Title: C4B63_21g282 (Mitogen-activated protein kinase), Trypanosoma cruzi [A0A2V2VHA2]

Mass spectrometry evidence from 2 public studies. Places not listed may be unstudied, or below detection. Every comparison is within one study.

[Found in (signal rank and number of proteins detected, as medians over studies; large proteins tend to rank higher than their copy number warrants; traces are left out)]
- trypomastigotes: rank 920 of 2300 (1 study)

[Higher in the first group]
- amastigotes vs epimastigotes, in Trypanosoma cruzi Sylvio X10 amastigotes purified from infected H9-C2 cardiomyocyte cultures vs Trypanosoma cruzi Sylvio X10 epimastigotes from axenic culture: 4.2x (n=4)
- cell-derived trypomastigotes vs epimastigotes, in Trypanosoma cruzi Sylvio X10 cell culture-derived trypomastigotes from infected H9-C2 cardiomyocyte cultures vs Trypanosoma cruzi Sylvio X10 epimastigotes from axenic culture: 3x (n=4)